== eppk1, Epiplakin 1, Xenopus tropicalis [A0A803JRT9] ==

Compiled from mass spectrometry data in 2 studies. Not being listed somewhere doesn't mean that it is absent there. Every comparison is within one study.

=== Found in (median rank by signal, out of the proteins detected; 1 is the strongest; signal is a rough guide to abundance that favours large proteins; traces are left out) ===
toe tip	no. 220 of 2300 (1 study)
back skin	no. 300 of 2100 (1 study)
toe tip with claw	no. 470 of 2100 (1 study)

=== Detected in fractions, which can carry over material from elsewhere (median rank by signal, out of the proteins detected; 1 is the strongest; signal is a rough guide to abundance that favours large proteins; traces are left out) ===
skin, stratum corneum	no. 36 of 1200 (1 study)